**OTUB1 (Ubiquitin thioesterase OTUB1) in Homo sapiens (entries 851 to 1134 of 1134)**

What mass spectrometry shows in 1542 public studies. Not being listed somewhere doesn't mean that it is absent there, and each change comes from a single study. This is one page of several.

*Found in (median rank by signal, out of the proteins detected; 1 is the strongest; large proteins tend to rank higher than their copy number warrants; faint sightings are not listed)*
pancreatic neuroendocrine neoplasm  #2400 of 7000 (1 study)
breast cell lines  #1400 of 2300 (1 study)
NUGC-4 cells  #1400 of 2300 (1 study)
fibroblasts (Homo sapiens with human cytomegalovirus)  #2300 of 6600 (1 study)
HFE145 cells  #1400 of 2400 (1 study)
nasal mucosa  #1900 of 4000 (1 study)
intermediate monocytes  #1900 of 4100 (1 study)
MD55A3 cells  #2600 of 7700 (1 study)
metastatic tumor  #1400 of 2100 (1 study)
tumor  #2400 of 6200 (1 study)
intestine  #1500 of 2200 (1 study)
D283 Med cells  #3100 of 9600 (1 study)
valve interstitial cells  #2800 of 7600 (1 study)
LM2 cells  #2800 of 7400 (1 study)
urine  #1600 of 2200 (3 studies, 1200 to 1600)
iPSC-derived endothelial cells  #2700 of 6700 (1 study)
HSC-6 cells  #1900 of 3200 (1 study)
1BR3-hTERT cells  #3000 of 7400 (1 study)
RH36 cells  #2300 of 4300 (1 study)
HFFF-TERT fibroblasts (Homo sapiens with Human betaherpesvirus 5)  #3100 of 7000 (2 studies, 2700 to 3400)
hippocampal graft (Homo sapiens with Mus musculus)  #3400 of 7600 (1 study)
HFF cells infected with parasites (Toxoplasma gondii with Homo sapiens)  #2500 of 4000 (1 study)
mammary xenograft tumor (Homo sapiens with Mus musculus)  #3500 of 8100 (1 study)
VL-17A cells  #3100 of 6100 (1 study)
pleura  #3000 of 5500 (1 study)
bile duct  #2700 of 4600 (1 study)
3D bone model  #2300 of 3300 (1 study)
THP-1 macrophages (Homo sapiens with Vaccinia virus)  #3500 of 7200 (1 study)
fibroblasts (Homo sapiens with Human betaherpesvirus 5)  #3400 of 6900 (1 study)
intracellular in epithelial cells (Pseudomonas aeruginosa with Homo sapiens)  #2700 of 4200 (1 study)
N/TERT-1 keratinocytes  #3600 of 6900 (1 study)
Jurkat cells  #4000 of 7700 (2 studies, 4000 to 4100)

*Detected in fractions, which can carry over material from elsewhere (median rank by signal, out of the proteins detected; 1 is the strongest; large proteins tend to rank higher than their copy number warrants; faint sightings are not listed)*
IMR-90 cells, insoluble fraction  #110 of 7300 (1 study)
IMR-90 cells, soluble fraction  #220 of 7100 (1 study)
frontal cortex, sarkosyl-insoluble fraction  #150 of 2100 (1 study)
RT4 cells, amyloid fraction  #120 of 1300 (1 study)
LS1034 cells, culture medium  #270 of 5700 (1 study)
cerebral cortex, insoluble fraction  #130 of 1200 (1 study)
MDA-MB-231 cells, cytosol  #300 of 4200 (1 study)
HBEC3-KT cells, culture medium  #110 of 460 (1 study)
parietal cortex, extracellular matrix  #130 of 590 (1 study)
HEK293 cells, cytosol  #330 of 3500 (1 study)
LNCaP cells, extracellular vesicles  #370 of 3800 (1 study)
C-33 A cells, cytoplasm  #290 of 2300 (1 study)
MHCC97L cells, extracellular vesicles  #240 of 1500 (1 study)
SW480 cells, culture medium  #380 of 3700 (2 studies, 260 to 490)
naive pluripotent stem cells, chromatin  #480 of 5600 (1 study)
umbilical vein endothelial cells, mitochondria (Homo sapiens with Acinetobacter baumannii)  #320 of 2600 (1 study)
fetal cortex cerebroids, cellular CHAPS-soluble fraction  #330 of 2700 (1 study)
BEAS-2B cells, cytoplasm  #400 of 3800 (1 study)
MIA PaCa-2 cells, soluble fraction  #290 of 2000 (1 study)
breast cancer cell lines, culture medium  #250 of 1500 (1 study)
HPDE cells, culture medium  #290 of 2000 (1 study)
spinal cord, synaptoneurosomes  #500 of 5500 (1 study)
Caco-2 cells, culture medium  #310 of 2100 (2 studies, 250 to 380)
MDA-MB-468 cells, culture medium  #340 of 2400 (1 study)
HEK293F cells, cytoplasm  #530 of 5700 (1 study)
MDA-MB-231 cells, nucleus  #470 of 4600 (1 study)
myotubes, culture medium  #350 of 2500 (1 study)
brain, sarkosyl-insoluble fraction  #360 of 2500 (1 study)
MCF-7 cells, extracellular vesicles  #350 of 2300 (2 studies, 300 to 410)
fetal cortex cerebroids, soluble ECM fraction  #390 of 2800 (1 study)
seminal plasma, extracellular vesicles  #350 of 2200 (1 study)
H1975 cells, culture medium  #190 of 640 (1 study)
LoVo cells, culture medium  #340 of 2100 (1 study)
COLO 205 cells, culture medium  #360 of 2200 (1 study)
LAPC-4 cells, extracellular vesicles  #580 of 5600 (1 study)
HNSCC cell lines, culture medium  #430 of 3000 (1 study)
MHCC97L cells, culture medium  #260 of 1100 (1 study)
HCC4006 cells, culture medium  #230 of 850 (1 study)
H522 cells, culture medium  #280 of 1300 (1 study)
HT-29 cells, culture medium  #370 of 2200 (1 study)
ASC52telo cells, extracellular vesicles  #490 of 3700 (1 study)
HUVEC, culture medium  #460 of 3100 (1 study)
blood, depleted of abundant proteins  #280 of 1100 (1 study)
AsPC-1 cells, culture medium  #310 of 1300 (1 study)
iPSC-derived astrocytes, culture medium  #490 of 3100 (1 study)
BxPC-3 cells, culture medium  #440 of 2600 (1 study)
KG-1a cells, SMA-resistant membranes  #460 of 2700 (1 study)
16HBE14o- cells, microvesicles  #550 of 3800 (1 study)
iPSC-derived cortical neurons, insoluble fraction  #510 of 3200 (1 study)
frontal cortex, aggregate-depleted supernatant  #350 of 1500 (1 study)
PANC-1 cells, culture medium  #420 of 2200 (2 studies, 410 to 430)
iPSC-derived motor neurons, synaptosomes  #520 of 3300 (1 study)
MEG-01 cells, secretome  #440 of 2300 (1 study)
HaCaT cells, culture medium  #300 of 1100 (1 study)
A431 cells, culture medium  #300 of 1100 (1 study)
cerebral cortex, sarkosyl-insoluble fraction  #390 of 1800 (1 study)
brain microvascular endothelial cells, culture medium  #380 of 1700 (1 study)
pancreatic ductal adenocarcinoma cells, secretome  #510 of 3100 (1 study)
neutrophils, cytosol  #360 of 1500 (1 study)
urine, extracellular vesicles  #380 of 1700 (1 study)
H2228 cells, culture medium  #340 of 1300 (1 study)
induced pluripotent stem cells, culture medium  #380 of 1600 (1 study)
MHCCLM3 cells, extracellular vesicles  #360 of 1500 (1 study)
THP-1 cells, culture medium  #420 of 2000 (1 study)
HT-1197 cells, amyloid fraction  #370 of 1500 (1 study)
angular gyrus, Sarkosyl-soluble fraction  #610 of 4000 (1 study)
H1703 cells, culture medium  #320 of 1100 (1 study)
fetal cortex cerebroids, insoluble extracellular matrix fraction  #480 of 2500 (1 study)
iPSC-derived cardiomyocytes, culture medium  #380 of 1500 (1 study)
HEK293T cells, FUS droplets  #480 of 2400 (1 study)
amniotic fluid, extracellular vesicles  #570 of 3400 (2 studies, 530 to 620)
T128 cells, cell surface  #520 of 2800 (1 study)
HEK293 cells, soluble fraction  #650 of 4300 (1 study)
white matter, extracellular vesicles  #600 of 3500 (1 study)
foreskin fibroblasts, cytoplasm  #780 of 5900 (1 study)
NBL-S cells, plasma membrane  #710 of 4800 (1 study)
PC-3 cells, extracellular vesicles  #610 of 3600 (1 study)
neuroblastoma xenograft, plasma membrane  #690 of 4300 (1 study)
SUIT-2 cells, culture medium  #460 of 1900 (1 study)
HIPEC cells, extracellular vesicles (Homo sapiens with Human betaherpesvirus 5)  #510 of 2300 (1 study)
dental pulp stem cells, culture medium  #510 of 2300 (1 study)
brain white matter, myelin  #730 of 4600 (1 study)
adipocytes, culture medium  #430 of 1600 (1 study)
fibroblasts, cytosol (Homo sapiens with Murine respirovirus)  #830 of 5900 (1 study)
HCT116 cells, culture medium  #530 of 2400 (2 studies, 490 to 580)
substantia nigra, neuromelanin granules  #460 of 1800 (1 study)
brain microvessels, microvessels  #440 of 1600 (1 study)
HEK293F cells, cytosol  #590 of 2900 (1 study)
fibroblasts, cytosol  #860 of 6100 (1 study)
pancreatic cancer cell lines, culture medium  #710 of 4100 (1 study)
WI-26 fibroblasts, culture medium  #490 of 2000 (1 study)
BLaER1 cells, chromatin  #780 of 4800 (1 study)
HCT116 cells, cytoplasm  #610 of 3000 (2 studies, 510 to 710)
fibroblasts, culture medium  #470 of 1700 (1 study)
MIHA cells, extracellular vesicles  #480 of 1800 (1 study)
stem cells from human exfoliated deciduous teeth, culture medium  #520 of 2100 (1 study)
16HBE14o- cells, microvesicles (Homo sapiens with Mycobacteroides abscessus)  #780 of 4500 (1 study)
MM.1S cells, cell surface  #620 of 2900 (1 study)
AMO-1 cells, cell surface  #550 of 2200 (1 study)
HIPEC cells, extracellular vesicles  #550 of 2200 (1 study)
MIA PaCa-2 cells, culture medium  #600 of 2600 (2 studies, 540 to 650)
MOLM-14 cells, extracellular vesicles  #620 of 2800 (1 study)
HEK293 cells, culture medium  #510 of 1900 (2 studies, 330 to 700)
virions (Human betaherpesvirus 5 with Homo sapiens)  #630 of 2800 (1 study)
MDA-MB-231 cells, culture medium  #640 of 2800 (2 studies, 500 to 780)
MDA-MB-231 cells, sheddome supernatant  #540 of 2100 (1 study)
RKO cells, culture medium  #570 of 2200 (1 study)
trophectoderm stem cells, nanovesicles  #560 of 2100 (1 study)
U937 cells, culture medium  #570 of 2100 (1 study)
engineered vascular tissue, soluble extract  #1100 of 8100 (1 study)
glioblastoma cells, culture medium  #600 of 2300 (2 studies, 570 to 640)
KE-37 cells, centrosomes  #690 of 3000 (1 study)
lung cancer cell lines, culture medium  #810 of 4100 (1 study)
engineered vascular tissue, ECM-enriched extract (guanidine)  #1100 of 7800 (1 study)
colorectal cancer cell lines, culture medium  #820 of 4100 (1 study)
HEK293T cells, extracellular vesicles  #650 of 2500 (1 study)
3D bone model, culture medium  #620 of 2300 (1 study)
HT-29 cells, extracellular vesicles  #630 of 2300 (1 study)
SU-DHL-5 cells, chromatin  #770 of 3400 (1 study)
PANC-1 cells, extracellular vesicles  #670 of 2500 (1 study)
fibroblasts, mitochondria-enriched membranes  #740 of 3100 (1 study)
cerebral cortex, synaptoneurosomes  #1000 of 5400 (1 study)
cancer-associated fibroblasts, culture medium  #870 of 4100 (1 study)
HBEC34-KT cells, culture medium  #1000 of 5000 (1 study)
angular gyrus, sarkosyl-insoluble fraction  #1300 of 7500 (1 study)
cerebral cortex, microvessels  #1200 of 6100 (1 study)
nasal epithelial cells, mucus  #1000 of 4000 (1 study)
pancreatic cancer cell lines, cell surface  #950 of 3600 (1 study)
U2OS cells, mitochondria-enriched membranes  #1000 of 3900 (1 study)
brain microvascular endothelial cells, extracellular vesicles  #860 of 2900 (1 study)
colorectal cancer organoids, culture medium  #990 of 3700 (1 study)
bronchial epithelial cells, mucus  #1000 of 4000 (1 study)
NGP cells, plasma membrane  #1200 of 5500 (1 study)
NB-EBC1 cells, plasma membrane  #1200 of 5000 (1 study)
SH-SY5Y cells, plasma membrane  #1300 of 4600 (1 study)
NLF cells, plasma membrane  #1300 of 4300 (1 study)
HEK293T cells, microsomes  #1800 of 6400 (1 study)
A549 cells, late endosomes (Homo sapiens with Influenza A virus)  #2000 of 7200 (1 study)
A549 cells, early endosomes (Homo sapiens with Influenza A virus)  #2100 of 7400 (1 study)

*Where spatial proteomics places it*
cytosol  U2OS cells, Flp-In 293 cells, HEK293 cells, SGBS adipocytes, SGBS preadipocytes, THP-1 cells, iNeurons, HaCaT cells, A549 cells

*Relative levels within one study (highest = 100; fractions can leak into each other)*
HCC1419 cells 100, T47D cells 68, HCC38 cells 62, MCF7 cells 57, down to BT-20 cells 40
KG-1a cells 100, MM1 cells 92, MM6 cells 85, SKM-1 cells 80, down to HL-60 cells 44
SK-MEL-1 cells 100, A375 cells 87, G-361 cells 73, SH-4 cells 68, down to RPMI-7951 cells 42
TT cells 100, COR-L24 cells 66, KYSE-270 cells 26, SU.86.86 cells 25
CAL-33 cells 100, HEK293T cells 77, SK-N-AS cells 67, Jurkat cells 1
PLC/PRF/5 cells 100, SNU-182 cells 84, Hep3B cells 81, HepG2 cells 78, down to SNU-387 cells 36
MCF7 cells 100, SK-MEL-147 cells 92, NCI-H1975 cells 83, NCI-H2030 cells 64, down to Jurkat cells 1
MM.1S cells extracellular vesicles 100, U266 cells extracellular vesicles 67
Panc 10.05 cells 100, SW1990 cells 91, AsPC-1 cells 85, HPAC cells 50, down to MIA PaCa-2 cells 32
HepG2 cells 100, RKO cells 88, MCF7 cells 69, A549 cells 65, down to Jurkat cells 1
PLC/PRF/5 cells 100, SNU-182 cells 84, Hep3B cells 81, HepG2 cells 78, down to SNU-387 cells 35
PANC-1 cells 100, PANC-1 and stellate cell co-culture 96
PANC-1 cells 100, PANC-1 and stellate cell co-culture 92, pancreatic stellate cells 45
fractions of neural stem cells: cytosol 100, whole 77, nucleus 16
fractions of HEK293T cells: whole 100, REEP5-positive ER membrane vesicles 57, microsomes 56
fractions of HEK293T cells: whole 100, SEC61b-positive ER membrane vesicles 72, microsomes 55

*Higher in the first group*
human 22Rv1 prostate cancer cells | PeS-9 (4 µM, 48 h) vs DMSO vehicle | 1.5x (n=3)
blood plasma fractions of elderly patients after depletion of abundant proteins | activated platelet-rich plasma vs platelet-poor plasma | 3.3x (n=32)
human Calu-3 cells | SARS-CoV-2 infection (24 h) vs mock | 1.6x (n=3)
human cerebral organoids derived from stem cells | day 70 vs day 0 of differentiation | 1.3x (n=4)
human cerebral organoids derived from stem cells | day 120 vs day 0 of differentiation | 1.3x (n=4)
10-week cortical organoids differentiated from human induced pluripotent stem cells vs human induced pluripotent stem cells (UCLiOO017-A-1 line) | cortical organoids (IDMA medium) vs undifferentiated iPSCs | 1.9x (n=3)
10-week cortical organoids differentiated from human induced pluripotent stem cells vs human induced pluripotent stem cells (UCLiOO017-A-1 line) | cortical organoids (BrainPhys medium) vs undifferentiated iPSCs | 1.8x (n=3)
cultured human cells | FBL knockdown vs scrambled control, 96 h | 1.4x (n=3)
culture medium of human HaCaT keratinocytes | V8 protease (24 h) vs vehicle control | 2.5x (n=5)
human HCT116 colorectal cancer cells | CSC-enriched spheroids in serum-free 3D culture vs adherent parental cells in serum-containing medium | 2.1x (n=3)
crude chromatin fraction of human HEK293 cells | heat shock vs control | 5.1x (n=3)
crude chromatin fraction of human HEK293 cells | heat shock followed by recovery vs control | 4.7x (n=3)
urea-soluble insoluble fraction of human HEK293 cells transfected with huntingtin exon 1 constructs | Httex1 72Q-GFP vs GFP alone | 2.2x (n=3)
human HEK293T cells | MG132 vs DMSO in cysteine-free medium | 1.6x (n=4)
lysosomes purified from human HEK293T cells | LYSET knockout vs wild type | 1.8x (n=3)
immature hepatocytes (day 16 of differentiation) derived from human embryonic stem cells | HNF4A DNA-binding domain deletion vs wild type, at day 16 | 1.6x (n=4)
human imBMEP-A immortalized bone marrow erythroid progenitor cells | day 7 vs day 0 of differentiation | 1.8x (n=8)
human induced pluripotent stem cells differentiated into keratinocytes in culture | day 17 of differentiation vs day 0 | 1.5x (n=5)
human NGN3-inducible iPSC-derived neurons (NGN3m line) differentiated in culture | day 1 vs day 0 of doxycycline-induced NGN3 differentiation | 1.5x (n=3)
lysosomes isolated by Lyso-IP from human K562 CRISPRi cells (total lysosomal extract) | ATP6V1E1 knockdown vs non-targeting control | 1.3x (n=3)
surgically resected lung tissue from lung adenocarcinoma patients | lung adenocarcinoma vs matched adjacent normal lung | 1.5x (n=22)
human MDA-MB-231 breast cancer cells | palbociclib (7 days) vs DMSO, serum-free medium for the last 24 h | 1.3x (n=3)
human PaTu-8902 pancreatic cancer cells | 5 uM brequinar (7 days) vs DMSO | 1.7x (n=3)
human SH-SY5Y neuroblastoma cells | differentiation for 10 days vs undifferentiated, wild type | 1.6x (n=3)
urothelial bladder cancer tissue from patients | stage T2-T3 grade 3 vs stage Ta grade 1 tumours | 15x (n=6)
human WaGa Merkel cell carcinoma cells | TA shRNA knockdown vs no knockdown, both with doxycycline for 9 days | 1.8x (n=3)

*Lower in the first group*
extracellular vesicles isolated from human amniotic fluid | term vs second trimester gestation | 2.7x (n=6)
angular gyrus of human brain, sarkosyl-insoluble fraction | Alzheimer's disease vs age-matched controls | 1.8x (n=44)
primary B cells isolated from human peripheral blood and cultured | EBV infection (4 days) vs uninfected | 1.5x (n=3)
primary B cells isolated from human peripheral blood and cultured | EBV infection (7 days) vs uninfected | 1.4x (n=3)
human bone marrow-derived mesenchymal stromal cells expanded in culture | adipogenic differentiation (14 days) vs undifferentiated | 1.7x (n=5)
human bone marrow reticulocytes vs human circulating reticulocytes isolated from peripheral blood | bone marrow (immature) reticulocytes vs circulating reticulocytes | 1.6x (n=4)
brain tissue from human donors | c9+FTLD-TDP vs healthy control | 1.9x (n=10)
frontal cortex tissue homogenates from human donors | Alzheimer's disease (Braak 4-6) vs non-demented controls (Braak 0-3) | 1.8x (n=30)
frontal cortex tissue homogenates from human donors | cerebral amyloid angiopathy vs non-demented controls (Braak 0-3) | 3.1x (n=5)
human HEK293T cells | 15 µM BI8626 (24 h) vs DMSO vehicle | 1.5x (n=4)
human HFFF-TERT fibroblasts | MG132 (from 2 h after infection) vs no MG132, in vaccinia virus infection at 12 h | 1.4x (n=3)
human Huh7 hepatoma cells | MERS-CoV infection (24 h) vs mock | 1.5x (n=3)
small extracellular vesicles from the supernatant of human iPSC-derived astrocytes | JC polyomavirus infection (day 21) vs mock infection | 1.5x (n=4)
human Ff-I01 iPSCs differentiated into hepatocyte-like cells in 2D culture | day 4 of differentiation vs day 0 iPSCs | 1.8x (n=2)
human Ff-I01 iPSCs differentiated into hepatocyte-like cells in 2D culture | day 7 of differentiation vs day 0 iPSCs | 2.8x (n=3)
human Ff-I01 iPSCs differentiated into hepatocyte-like cells in 2D culture | day 9 of differentiation vs day 0 iPSCs | 2.4x (n=3)
human Ff-I01 iPSCs differentiated into hepatocyte-like cells in 2D culture | day 11 of differentiation vs day 0 iPSCs | 2.8x (n=3); this study has 3 more such comparisons
immortalized human KM155C25 skeletal muscle satellite cells | differentiation day 3 (72 h) vs proliferating myoblasts (day -1) | 1.3x (n=3)
immortalized human KM155C25 skeletal muscle satellite cells | differentiation day 4 (96 h) vs proliferating myoblasts (day -1) | 1.4x (n=3)
monocyte-derived myeloid cells from healthy human blood donors vs monocytes from healthy human blood donors | M1 macrophages vs monocytes | 1.6x (n=3)
monocyte-derived myeloid cells from healthy human blood donors | CAF-induced MDSC vs immature dendritic cells | 1.5x (n=3)
human SH-SY5Y neuroblastoma cells | retinoic acid in 10% FBS for 6 days vs undifferentiated | 1.6x (n=3)
formalin-fixed paraffin-embedded testis biopsies from men with azoospermia | Sertoli cell only syndrome vs obstructive azoospermia with normal spermatogenesis | 1.7x (n=9)

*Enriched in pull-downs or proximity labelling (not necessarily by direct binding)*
anti-HA pull-downs of lysate from human BT549 breast cancer cells | HA-Ub-PA probe pull-down vs no-probe control | 11x (n=2)
streptavidin pull-downs of biotinylated proteins from human cells expressing APEX constructs | APEX-KCNK3 pull-down vs YFP or empty-vector control | 2.7x (n=3)
streptavidin pull-downs of mitochondrial fractions from human cultured cells expressing TurboID (BF) fusions | NDUFA9 pull-down vs mitochondrial-targeted control, empty vector, DMSO | 2.9x (n=3)
immunoprecipitates from human EFE184 endometrial cancer cells | anti-p110alpha pull-down vs IgG control | quantified only in p110alpha IP (n=3)
streptavidin pull-downs of biotinylated nuclear proteins from human HCT116 cells | RBM42-APEX2 pull-down vs parental control without APEX2, untreated | quantified only in RBM42-APEX2 untreated (n=3)
streptavidin pull-downs of biotinylated nuclear proteins from human HCT116 cells | RBM42-APEX2 pull-down vs parental control without APEX2, both etoposide-treated | quantified only in RBM42-APEX2 etoposide (n=3)
anti-V5 pull-downs from native lysates of human HEK293 cells transfected with EGFP or FIH-V5 | FIH-V5 pull-down vs EGFP control, native lysis | quantified only in FIH-V5 bait (n=4)
affinity enrichments from human HEK293 cell extracts | NEDD8 bait vs empty beads | 440x (n=3)
affinity enrichments from human HEK293 cell extracts | pS65-NEDD8 bait vs empty beads | 180x (n=3)
affinity enrichments from human HEK293 cell extracts | non-hydrolyzable pS65-NEDD8 bait vs empty beads | 40x (n=3)
affinity enrichments from human HEK293 cell extracts | ubiquitin bait vs empty beads | 6100x (n=3); this study has 2 more such comparisons
GFP-Trap pull-downs from nuclear-enriched extracts of human HEK293 Flp-In T-REx cells | eGFP-FAN1 pull-down vs parental cells without GFP-FAN1 | 14x (n=4)
Strep affinity pull-downs from human HEK293T cells | TwinStrep-AMPK alpha1 pull-down vs vector control pull-down | 4.3x (n=3)
Strep-Tactin pull-downs from human HEK293T cell lysate | ubiquitin pull-down vs empty beads | 6800000x (n=3)
Strep-Tactin pull-downs from human HEK293T whole cell extract | Strep-tagged ubiquitin pull-down vs empty beads | 140x (n=3)
anti-HA pull-downs from human HEK293T AIFM1 knockout cells | AIFM1-HA pull-down vs mock | 2.6x (n=4)
anti-Flag BAR pull-downs from human MCF7-Tet-Off cells with inducible ERα-Flag | ERα-Flag BAR without doxycycline vs with doxycycline (ERα-Flag silenced) | 2.7x (n=3)
streptavidin pull-downs from patient-derived glioblastoma culture U3017MG | surface-biotinylated capture vs control capture, hypoxia | 6.8x (n=3)
streptavidin pull-downs from patient-derived glioblastoma culture U3017MG | endocytosed biotinylated capture vs control capture, hypoxia | 17x (n=3)
affinity enrichments from human SH-SY5Y cell extracts | ubiquitin bait vs empty beads | 12000x (n=3)
affinity enrichments from human SH-SY5Y cell extracts | pS65-ubiquitin bait vs empty beads | 4800x (n=3)
affinity enrichments from human SH-SY5Y cell extracts | non-hydrolyzable pS65-ubiquitin bait vs empty beads | 8100x (n=3)
anti-HA pull-downs from human SH-SY5Y neuroblastoma cell lysates | HA-Ub-PA probe pull-down vs no-probe control | 54x (n=2)
anti-HA pull-downs from human SH-SY5Y neuroblastoma cell lysates | HA-Ub-PA probe pull-down vs no-probe control | 32x (n=2)
Ni-NTA pull-downs of RNF4-TULIP2 constructs from human U2OS cells | RNF4-TULIP2 pull-down vs RNF4-TULIP2-ΔGG pull-down | quantified only in RNF4-TULIP2 (n=2)

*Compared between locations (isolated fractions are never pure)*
extracellular vesicles isolated by density gradient from postmortem brain tissue of individuals with Alzheimer's disease | density fraction 4 (endo-lysosomal-enriched EVs) vs fraction 1 (plasma membrane-enriched EVs) | 1.8x higher (n=8)
Homo sapiens CD4+ T cells | nucleus vs cytosol, resting cells | 7.1x lower (n=3)
Homo sapiens CD4+ T cells | membrane/organelle fraction vs cytosol, resting cells | 4.6x lower (n=3)
cortical brain tissue of healthy adult humans | isolated cerebral vessels vs bulk cortical tissue | 3.2x lower (n=4)
Homo sapiens cultured cells | nucleus vs cytoplasm in mock-infected cells | 20x lower (n=4)
Homo sapiens foreskin fibroblasts | nuclear vs cytoplasmic fraction, mock-infected | 11x lower (n=3)
Homo sapiens HEK293F cells | nuclear fraction vs cytoplasmic fraction | 15x lower (n=4)
human HEK293T cells expressing cleavable epitope-tagged REEP5 | microsomes vs cell lysate | 1.7x lower (n=3)
human HEK293T cells expressing cleavable epitope-tagged SEC61b | microsomes vs cell lysate | 1.9x lower (n=3)
Homo sapiens | liver sinusoidal endothelial cells vs hepatocytes | 3.2x higher (n=3)
Homo sapiens | MCF-7 vs HEK293 cells | 1.6x higher (n=3)
serum-free conditioned medium of human MRC5 lung fibroblasts | extracellular vesicle fraction vs soluble factor fraction | 3x lower (n=5)
human neural stem cells | nucleus vs whole cell input | 4.5x lower (n=4)
human neural stem cells | nucleus vs cytosol | 6.1x lower (n=4)
Homo sapiens | PC3 vs 22RV1 cells, both vehicle controls in full medium | 2.6x higher (n=2)
Homo sapiens | SCC-25 cells vs HSC-6 cells | 1.5x higher (n=3)
Homo sapiens skeletal muscle fibers | fast-twitch vs slow-twitch fibers, before training | 1.5x higher (n=5)

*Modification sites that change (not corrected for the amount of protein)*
K115 acetylation (Q96FW1): human HAP1 cells | HDAC3 knockout with catalytically inactive HDAC3 vs wild type | 1.5x lower (n=3)
K71 acetylation (Q96FW1): human HAP1 cells | HDAC3 knockout with catalytically inactive HDAC3 vs wild type | 1.5x lower (n=3)
S16 phosphorylation (Q96FW1): human HaCaT cells | 10% serum (10 min) vs untreated | 2.7x lower (n=4)
S16 phosphorylation (Q96FW1): differentiated human SGBS adipocytes at day 12 | 2 µM rosiglitazone vs solvent control | 2.2x higher (n=4)
S18 phosphorylation (Q96FW1): differentiated human SGBS adipocytes at day 12 | 2 µM rosiglitazone vs solvent control | 2.2x higher (n=4)